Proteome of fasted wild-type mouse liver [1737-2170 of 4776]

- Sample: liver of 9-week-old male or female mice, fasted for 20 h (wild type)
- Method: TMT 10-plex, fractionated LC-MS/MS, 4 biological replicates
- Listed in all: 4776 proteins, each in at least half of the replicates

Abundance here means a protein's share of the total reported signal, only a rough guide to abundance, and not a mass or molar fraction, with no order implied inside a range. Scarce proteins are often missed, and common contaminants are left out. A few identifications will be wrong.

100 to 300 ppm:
- Aamp
- Aars2
- Abcb8
- Abcf2
- Abcf3
- Ablim1
- Ablim3
- Acbd3
- Acot7
- Acot8
- Actl6a
- Acyp1
- Adss2
- Afg1l
- Afmid
- Agfg2
- Agrn
- Ahnak
- Akr1e2
- Amy1
- Ank1
- Ank3
- Ap2s1
- Apoc1
- Apoc4
- Appl1
- Arfgef1
- Arfip1
- Arsb
- Asgr2
- Asns
- Atg3
- Atl3
- Atp13a1
- Atp2b1
- Atp5if1
- Atp6v1h
- Bad
- Bcl2l13
- Bhmt2
- Bin2
- Blmh
- Bola1
- C1qbp
- C2cd2
- C2cd2l
- C5
- C7
- C8b
- Ca8
- Cab39
- Cad
- Carhsp1
- Cask
- Casp7
- Cbx1
- Cbx3
- Ccdc93
- Cdc42
- Cdc5l
- Ces1e
- Chchd4
- Chmp2a
- Chmp4b
- Chordc1
- Clic4
- Cmpk2
- Cmtr1
- Cnot1
- Cnpy3
- Coa6
- Coa7
- Col1a1
- Colgalt1
- Cops5
- Cops7a
- Coro1a
- Cox7c
- Cpn2
- Cpne1
- Creld1
- Crk
- Csrp2
- Cstb
- Cstf1
- Ctbp1
- Cyp2c67
- Cyp51a1
- Dap3
- Dazap1
- Dcaf8
- Ddx23
- Ddx3y
- Ddx42
- Dennd4c
- Dhrs7b
- Dhx58
- Dkc1
- Dnajb12
- Dnajc19
- Dnajc8
- Dpm1
- Dpp9
- Dtymk
- Dync1i2
- Dynll2
- Eef1e1
- Ehd3
- Eif2b4
- Eif2b5
- Eif3j2
- Eif3k
- Eif4a2
- Eif6
- Eloa
- Emc7
- Emilin1
- Eml2
- Eml4
- Enpp1
- Epb41l5
- Eps15l1
- Erbin
- Erlin2
- Ewsr1
- Fahd2a
- Fam162a
- Farp1
- Farp2
- Fcgr2
- Fgl1
- Fip1l1
- Fis1
- Fkbp1a
- Flad1
- Flot1
- Fn3krp
- Fyco1
- G6pdx
- Gak
- Gamt
- Gapvd1
- Gas2
- Gatad2a
- Gbp9
- Gch1
- Gfer
- Gfus
- Ggact
- Glrx3
- Glrx5
- Gltpd2
- Gm10320
- Gnas
- Gnb1
- Gnpda1
- Gnpnat1
- Golga5
- Golph3
- Gpcpd1
- Grb7
- Gripap1
- Grn
- Gsta2
- Gstt2
- Guf1
- Guk1
- Gvin1
- H2bc26
- Hcfc1
- Hdhd2
- Hexa
- Hint1
- Hmox2
- Hnf4a
- Hook3
- Hpn
- Hsd17b11
- Htatsf1
- Htra2
- Hyi
- Idi1
- Ido2
- Igbp1
- Igfbp2
- Igha
- Ighg2b
- Irf3
- Isca2
- Itih1
- Iyd
- Kctd12
- Kif21a
- Kpna3
- Lamb2
- Larp1
- Larp1b
- Ldlr
- Lgals3bp
- Lgals8
- Lims2
- Lum
- Lyn
- Lypla2
- Lyplal1
- M6pr
- Macrod1
- Man1a1
- Man2c1
- Map1s
- Map2k3
- Mapk9
- Mcat
- Memo1
- Mettl7a1
- Mff
- Mix23
- Mmab
- Mme
- Mocos
- Mocs3
- Mrpl1
- Mrpl21
- Mrpl4
- Mrpl53
- Mrpl58
- Mrps15
- Mrps16
- Mrps21
- Mrps22
- Mrps23
- Mrps31
- Mrps35
- Mt1
- Mt2
- Mtrex
- Mup7
- Mybbp1a
- Myef2
- Naa10
- Naca
- Naglu
- Nbas
- Ncln
- Ncoa5
- Ndufaf1
- Ndufaf2
- Ndufb6
- Ndufb8
- Ndufb9
- Ndufs7
- Nectin2
- Nme3
- Nmi
- Npc1
- Nsdhl
- Nudcd1
- Nudt5
- Nudt9
- Nufip2
- Nup153
- Nup214
- Nxf1
- Ogfr
- Osbpl1a
- Otulin
- Oxnad1
- Palld
- Pam16
- Paqr9
- Parp12
- Parp3
- Parva
- Pcmt1
- Pdcd10
- Pdcd4
- Pdcd6
- Pecam1
- Pef1
- Pfkm
- Pgm2
- Phlda1
- Phyhd1
- Pik3ap1
- Pir
- Pitpnb
- Pld4
- Plekha7
- Plin5
- Pml
- Pnpla8
- Polr2a
- Pon3
- Ppfibp1
- Ppl
- Ppm1g
- Ppm1k
- Ppp2r2a
- Ppp3ca
- Ppp4r3a
- Ppp6r1
- Prcp
- Prelp
- Prpf31
- Prpf6
- Prrc2a
- Psap
- Psmb2
- Psmb3
- Psmd7
- Psme3
- Ptgs1
- Ptpn11
- Puf60
- Rab21
- Rab5a
- Rab6a
- Ranbp3
- Rap1a
- Rars2
- Rbm15
- Rbm4
- Rcc2
- Rdh14
- Rexo2
- Rmdn2
- Rnaset2a
- Rpl15
- Rpl18
- Rpl27a
- Rpl37
- Rpl37a
- Rps24
- Rps29
- Rraga
- RTRAF
- Rxra
- S100a13
- Sap18
- Sarnp
- Sart3
- Sat2
- Sbf1
- Scaf11
- Scamp3
- Scarb2
- Sdf2l1
- Sec11a
- Selenof
- Septin10
- Septin11
- Serping1
- Set
- Sf3a2
- Sf3a3
- Sfxn2
- Sh3glb1
- Shtn1
- Skic8
- Slc25a23
- Slirp
- Smap1
- Smarca5
- Smu1
- Snap23
- Snrnp40
- Snrpa1
- Snrpf
- Snta1
- Snx1
- Soat2
- Spryd4
- Srprb
- Srsf5
- Stim1
- Stt3b
- Stx12
- Stx5
- Stx7
- Stxbp3
- Sub1
- Sult1e1
- Supt16h
- Supt6h
- Taf15
- Tapbp
- Tars2
- Tbcb
- Tbrg4
- Tcerg1
- Tcirg1
- Tcof1
- Tex2
- Thoc5
- Timm10
- Timm13
- Timm8b
- Tiprl
- Tjp3
- Tmx2
- Tpm1
- Tpp1
- Trim25
- Tsn
- Tspan31
- Ttll12
- Tubb5
- Tut7
- Txlng
- Txn2
- Txndc12
- Uap1
- Uba7
- Ube2k
- Ube2l3
- Uchl3
- Uchl5
- Ufc1
- Usp10
- Usp24
- Usp7
- Vat1
- Vnn1
- Vta1
- Vtn
- Wasf2
- Wnk1
- Wrnip1
- Yars2
- Zc3h14
- Zc3h18
- Zfand6
- Zmpste24
- Znfx1